**Homo sapiens BCKDHB 2-oxoisovalerate dehydrogenase subunit beta, mitochondrial [P21953] (entries 1 to 208 of 624)**

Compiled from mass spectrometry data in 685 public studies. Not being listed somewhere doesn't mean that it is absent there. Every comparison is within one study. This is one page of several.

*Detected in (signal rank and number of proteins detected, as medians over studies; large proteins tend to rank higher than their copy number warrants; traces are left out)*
* AMO-1 cells; rank 650 of 5300 (1 study)
* kidney tubulointerstitium; rank 940 of 6800 (1 study)
* heart left ventricle; rank 780 of 4300 (4 studies, 600 to 1100)
* primary hepatocytes; rank 840 of 4900 (3 studies, 690 to 1200)
* HepaRG cells; rank 580 of 2200 (3 studies, 540 to 990)
* HMy2.C1R cells; rank 1100 of 7700 (1 study)
* myocardium; rank 1100 of 6000 (1 study)
* medulla oblongata; rank 760 of 2900 (1 study)
* NCI-H660 cells; rank 1400 of 9500 (1 study)
* thyroid; rank 680 of 2200 (1 study)
* left ventricle myocardium; rank 770 of 2700 (2 studies, 720 to 820)
* left ventricle; rank 1000 of 5000 (5 studies, 420 to 1900)
* thoracic aorta; rank 1200 of 6800 (1 study)
* liver; rank 1000 of 4800 (18 studies, middle half 760 to 1300)
* right ventricle myocardium; rank 770 of 2600 (1 study)
* right atrial appendage; rank 940 of 3900 (1 study)
* WaGa cells (Homo sapiens with Merkel cell polyomavirus); rank 990 of 4200 (1 study)
* hepatocytes; rank 930 of 3500 (7 studies, 510 to 1200)
* PeTa cells; rank 980 of 3700 (1 study)
* left atrium; rank 1200 of 5300 (1 study)
* iPSC-derived astrocytes; rank 1400 of 6800 (3 studies, 1300 to 1400)
* interventricular septum; rank 1200 of 5400 (1 study)
* endometrium; rank 1100 of 4000 (1 study)
* kidney; rank 960 of 3200 (5 studies, 580 to 1700)
* pancreatic stellate cells; rank 1100 of 4200 (1 study)
* intestinal organoid monolayers (Homo sapiens with microbial community); rank 1400 of 6300 (1 study)
* esophagus; rank 1200 of 3800 (2 studies, 960 to 1300)
* HPAC cells; rank 1500 of 6100 (1 study)
* patient-derived tumoroids; rank 1500 of 6600 (1 study)
* liver spheroids; rank 1200 of 3600 (2 studies, 830 to 1500)
* adipocytes; rank 1100 of 3000 (1 study)
* KMS-34 cells; rank 1300 of 4700 (1 study)
* hepatocyte spheroids; rank 1100 of 3200 (3 studies, 660 to 1100)
* CaOV3 cells; rank 1400 of 5000 (1 study)
* choroid plexus organoids; rank 1600 of 6300 (1 study)
* intestinal epithelial cell monolayers; rank 1500 of 5500 (1 study)
* jejunal enteroids; rank 1600 of 6700 (1 study)
* bile duct; rank 1400 of 4600 (1 study)
* lymphoma cell lines; rank 1900 of 9100 (1 study)
* proximal tubular epithelial cells; rank 1600 of 6400 (1 study)
* retinal pigment epithelium; rank 1700 of 7100 (1 study)
* myospheres; rank 1000 of 2500 (1 study)
* right atrium; rank 1500 of 5200 (2 studies, 1000 to 2000)
* cerebellum; rank 1300 of 3600 (2 studies, 1100 to 1400)
* cardiac microtissue; rank 1200 of 3300 (1 study)
* medulloblastoma; rank 1800 of 7200 (1 study)
* HBLAK cells; rank 1000 of 2400 (1 study)
* COR-L24 cells; rank 2000 of 8500 (1 study)
* LP-1 cells; rank 2000 of 8100 (1 study)
* LGG275 astrocytoma cells; rank 1600 of 5300 (1 study)
* skeletal muscle; rank 1100 of 2700 (5 studies, 1100 to 2400)
* kidney cortex; rank 1500 of 4600 (2 studies, 970 to 2100)
* LNCaP cells; rank 1700 of 6100 (6 studies, 1300 to 4300)
* mobilized peripheral blood CD34+ cells; rank 2000 of 8300 (1 study)
* heart; rank 1200 of 2800 (5 studies, 720 to 1600)
* acute myeloid leukemia cells; rank 1500 of 4300 (1 study)
* MM.1S cells; rank 1700 of 5600 (8 studies, middle half 1100 to 2100)
* intermediate monocytes; rank 1500 of 4100 (1 study)
* prostate; rank 1200 of 2500 (3 studies, 1000 to 2800)
* AML blasts; rank 1800 of 5800 (2 studies, 1600 to 1900)
* OPM-2 cells; rank 2100 of 8100 (1 study)
* bone marrow plasma cells; rank 1600 of 4900 (2 studies, 1100 to 2200)
* differentiated neurons; rank 1300 of 3200 (1 study)
* BE(2)-C cells; rank 1700 of 5400 (2 studies, 1200 to 2200)
* MKL-1 cells (Homo sapiens with Merkel cell polyomavirus); rank 1500 of 3900 (1 study)
* pancreas; rank 1600 of 4400 (4 studies, 1300 to 1800)
* iPSC-derived cardiomyocytes; rank 1900 of 6200 (5 studies, 1100 to 2200)
* iPSC-derived midbrain dopaminergic neurons; rank 2000 of 6800 (2 studies, 1900 to 2100)
* Flp-In T-REx 293 cells; rank 2200 of 8300 (1 study)
* occipital cortex; rank 1500 of 3800 (1 study)
* white matter; rank 1800 of 5200 (2 studies, 1200 to 2300)
* adrenal gland; rank 1700 of 4900 (2 studies, 1200 to 2300)
* NBL-S cells; rank 1500 of 3900 (1 study)
* prostate tumor orthograft (Homo sapiens with Mus musculus); rank 1300 of 3000 (1 study)
* LS174T cells; rank 1900 of 6000 (1 study)
* tonsil; rank 1200 of 2200 (1 study)
* anterior lens capsule; rank 1800 of 5500 (1 study)
* transplanted colon organoids; rank 1700 of 4700 (1 study)
* KM12 cells; rank 1900 of 5500 (2 studies, 1400 to 2300)
* iPSC-derived microglia; rank 2000 of 6500 (3 studies, 1900 to 2100)
* leukemic stem/progenitor cells; rank 2300 of 7800 (1 study)
* Merkel cell carcinoma xenograft tumor (Homo sapiens with Mus musculus); rank 2700 of 11000 (1 study)
* jejunal mucosa; rank 2100 of 6400 (1 study)
* lung adenocarcinoma cells; rank 2200 of 7100 (2 studies, 1600 to 2800)
* glioblastoma cells; rank 2200 of 7200 (3 studies, 1900 to 3500)
* HEK293T cells (Homo sapiens with Severe acute respiratory syndrome coronavirus 2); rank 1900 of 5200 (1 study)
* NALM-6 cells; rank 2400 of 8100 (1 study)
* enteroids; rank 2100 of 6300 (1 study)
* organotypic epidermis; rank 2200 of 6700 (1 study)
* naive T cells; rank 1900 of 5400 (1 study)
* temporal lobe; rank 1600 of 3800 (1 study)
* metastatic pancreatic ductal adenocarcinoma tumor; rank 2200 of 7000 (1 study)
* sperm; rank 1900 of 5000 (4 studies, 1600 to 2900)
* paraganglioma; rank 1600 of 3500 (1 study)
* chronic lymphocytic leukemia cells; rank 1700 of 3800 (3 studies, 1500 to 2300)
* brainstem; rank 1700 of 4000 (1 study)
* liver metastasis; rank 2300 of 7000 (1 study)
* RC-K8 cells; rank 2400 of 7800 (1 study)
* iPSC-derived neuronal cells; rank 2400 of 7600 (1 study)
* pluripotent stem cells; rank 2100 of 5600 (1 study)
* urinary bladder; rank 1900 of 4600 (1 study)
* jejunal enterocytes; rank 2200 of 6200 (1 study)
* LS180 cells; rank 2900 of 11000 (1 study)
* mammary xenograft tumor (Homo sapiens with Mus musculus); rank 2500 of 8100 (1 study)
* HEK293A cells; rank 1800 of 4400 (1 study)
* pancreatic duct-like organoids; rank 2000 of 5200 (2 studies, 1600 to 2400)
* OCI-Ly1 cells; rank 2500 of 7900 (1 study)
* iPSC-derived neural cells; rank 2600 of 8300 (1 study)
* neural stem cells; rank 2600 of 8400 (2 studies, 1900 to 3200)
* NCI-H292 cells; rank 1300 of 2000 (1 study)
* CD34+ bone marrow cells; rank 1800 of 4100 (1 study)
* adrenal medulla; rank 1400 of 2400 (1 study)
* DLD-1 cells; rank 2500 of 7800 (4 studies, 2200 to 4400)
* SaOS-2 cells; rank 2400 of 7000 (1 study)
* LX-2 cells; rank 2400 of 7300 (2 studies, 1800 to 3100)
* skin organoid epidermis; rank 2400 of 7100 (1 study)
* ovarian tumor; rank 2500 of 7300 (3 studies, 2200 to 4300)
* soleus muscle; rank 2200 of 5800 (1 study)
* pancreatic islets; rank 2000 of 4700 (3 studies, 1800 to 4300)
* differentiated neural progenitor cells; rank 2200 of 5900 (1 study)
* stem cell-derived cardiomyocyte aggregates; rank 1800 of 4000 (1 study)
* QH cells; rank 1700 of 3500 (1 study)
* peripheral blood AML blasts; rank 2200 of 5500 (1 study)
* MIA PaCa-2 cells; rank 2300 of 6100 (8 studies, middle half 1800 to 2800)
* 2-cell embryo; rank 2300 of 6100 (1 study)
* cultured adipocytes; rank 2300 of 6000 (1 study)
* D283 Med cells; rank 2900 of 9600 (1 study)
* KURAMOCHI cells; rank 2100 of 5100 (1 study)
* PSN1 cells; rank 2800 of 8900 (1 study)
* cardiac organoids; rank 2100 of 5200 (2 studies, 1300 to 3000)
* amnion; rank 1400 of 2100 (1 study)
* HT-29 cells; rank 2900 of 9400 (2 studies, 2300 to 3400)
* induced hepatocytes; rank 2300 of 5900 (1 study)
* peripheral blood leukemia cells; rank 2200 of 5600 (3 studies, 2100 to 2500)
* iPS cells; rank 1900 of 3800 (4 studies, 1600 to 6000)
* granulosa cells; rank 2200 of 5200 (2 studies, 1900 to 2500)
* skin mast cells; rank 1600 of 2900 (1 study)
* colon goblet cells; rank 2500 of 6800 (1 study)
* cerebral cortex; rank 2300 of 5500 (4 studies, 1900 to 3100)
* kidney tubules; rank 2100 of 5000 (1 study)
* pluripotent stem cell-derived neurons; rank 1900 of 4100 (1 study)
* BxPC-3 cells; rank 1800 of 3400 (2 studies)
* craniopharyngioma; rank 1800 of 3600 (1 study)
* AML cells; rank 2300 of 5700 (3 studies, 1900 to 3200)
* 1411H cells; rank 1400 of 2100 (1 study)
* Capan-2 cells; rank 2200 of 4900 (1 study)
* peripheral blood leukocytes; rank 2000 of 4100 (1 study)
* SU-DIPGXIII cells; rank 1600 of 2600 (1 study)
* olfactory bulb; rank 1600 of 2700 (1 study)
* A375R cells; rank 2300 of 5600 (1 study)
* pancreatic tumor; rank 2800 of 8200 (2 studies, 2500 to 3100)
* motor cortex; rank 1700 of 3000 (1 study)
* hippocampus; rank 2000 of 4200 (3 studies, 1800 to 3300)
* SH-SY5Y cells; rank 2700 of 7500 (11 studies, middle half 2500 to 3900)
* KYSE-270 cells; rank 2900 of 8300 (1 study)
* temporal cortex; rank 2300 of 5300 (1 study)
* Ishikawa cells; rank 2300 of 5400 (2 studies, 1900 to 2700)
* neural progenitor cells; rank 2600 of 6700 (2 studies, 2300 to 2900)
* alveolar type 2 epithelial cells; rank 1600 of 2600 (1 study)
* skin; rank 2100 of 4200 (4 studies, 1700 to 2200)
* iPSC-derived neurons; rank 2600 of 6800 (6 studies, 2100 to 4800)
* iPSC-derived macrophages; rank 2300 of 5300 (3 studies, 1800 to 3600)
* IMR-32 cells; rank 1800 of 3200 (1 study)
* anus; rank 1600 of 2600 (1 study)
* memory T cells; rank 2400 of 5500 (1 study)
* SK-N-SH cells; rank 1900 of 3300 (1 study)
* LUHMES cells; rank 2200 of 4700 (2 studies, 1800 to 2600)
* placental villi (Homo sapiens with Zika virus); rank 1800 of 3200 (1 study)
* iPSC-derived cardioids; rank 2200 of 4600 (1 study)
* VM-Cub-1 cells; rank 1600 of 2400 (1 study)
* brain; rank 2300 of 4700 (3 studies, 1100 to 3400)
* colorectal tumor; rank 2400 of 5100 (4 studies, 1800 to 2500)
* glioblastoma primary cells; rank 1900 of 3200 (1 study)
* RH36 cells; rank 2200 of 4300 (1 study)
* T-REx-293 cells; rank 3100 of 8900 (1 study)
* adipose tissue mast cells; rank 1800 of 3000 (1 study)
* BT-474 cells; rank 2600 of 6100 (3 studies, 2000 to 3700)
* skeletal muscle myotubes; rank 1900 of 3300 (1 study)
* frontal cortex; rank 2100 of 3900 (4 studies, 1900 to 2100)
* low-grade serous ovarian cancer cells; rank 1900 of 3400 (1 study)
* Ramos cells; rank 2500 of 5500 (2 studies, 1700 to 3300)
* synovial fibroblasts; rank 2600 of 6000 (1 study)
* brown adipocytes; rank 1800 of 3100 (1 study)
* breast; rank 2700 of 6600 (2 studies, 2200 to 3200)
* CD4+CCR6+ T cells; rank 2300 of 5000 (1 study)
* brainstem organoids; rank 1800 of 3000 (1 study)
* cholangiocytes; rank 2900 of 7500 (1 study)
* iris; rank 1800 of 2800 (1 study)
* germinal vesicle oocytes; rank 2600 of 6000 (1 study)
* dentate gyrus; rank 2300 of 4900 (1 study)
* T47D cells; rank 2500 of 5600 (1 study)
* thymus; rank 1900 of 3100 (1 study)
* pancreatic cancer cells; rank 2800 of 7000 (2 studies, 2400 to 3200)
* valve interstitial cells; rank 3000 of 7600 (1 study)
* colon mucosa; rank 1900 of 3300 (3 studies, 1600 to 3200)
* Purkinje cells; rank 2000 of 3400 (1 study)
* SK-N-BE(2)-C cells; rank 2300 of 4700 (1 study)
* bladder cancer cell lines; rank 2400 of 4900 (1 study)
* CD4+ T cells; rank 3000 of 7700 (2 studies, 2800 to 3200)
* temporal artery; rank 2200 of 4200 (1 study)
* exocrine pancreas parenchyma; rank 2700 of 5900 (1 study)
* iPSC-derived cardiac cells; rank 2900 of 6800 (1 study)
* placental villi; rank 2000 of 3200 (1 study)
* HSMM-C3 cells; rank 2200 of 4100 (1 study)
* SK-N-SH cells (Homo sapiens with West Nile virus); rank 2000 of 3200 (1 study)
* bronchial epithelial cells; rank 2100 of 3700 (1 study)
* iPSC-derived dopaminergic neurons; rank 3300 of 8800 (1 study)
* bone marrow mesenchymal stromal cells; rank 2700 of 5800 (1 study)